**mob1ba (MOB kinase activator 1Ba), Danio rerio**

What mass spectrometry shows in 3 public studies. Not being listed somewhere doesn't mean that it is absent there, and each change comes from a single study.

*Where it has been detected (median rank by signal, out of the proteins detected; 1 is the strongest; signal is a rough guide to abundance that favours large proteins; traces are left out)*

• endothelial cells — no. 1300 of 2000 (1 study)
• PAC2 cells — no. 2600 of 6400 (1 study)
• larval trunk — no. 2600 of 5700 (1 study)

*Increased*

• day 18 (early stationary phase) vs day 7 (mid-exponential phase), in zebrafish PAC2 embryonic cell line cultured cells: 1.7× (n=3)